Title: bdl Protein borderless in Drosophila melanogaster [Q9U4G1]

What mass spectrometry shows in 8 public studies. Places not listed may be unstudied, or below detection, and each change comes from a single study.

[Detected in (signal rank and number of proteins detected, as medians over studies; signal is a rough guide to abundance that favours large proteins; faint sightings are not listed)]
- head	no. 270 of 4600 (4 studies, 240 to 300)
- whole body	no. 1700 of 3100 (3 studies, 670 to 2300)

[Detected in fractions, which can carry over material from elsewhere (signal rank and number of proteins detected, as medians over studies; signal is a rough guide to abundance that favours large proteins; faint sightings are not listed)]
- brain, mitochondria	no. 270 of 2000 (1 study)

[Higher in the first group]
- Lsp2 knockdown vs control [Drosophila melanogaster prepupae]: 6x (n=6)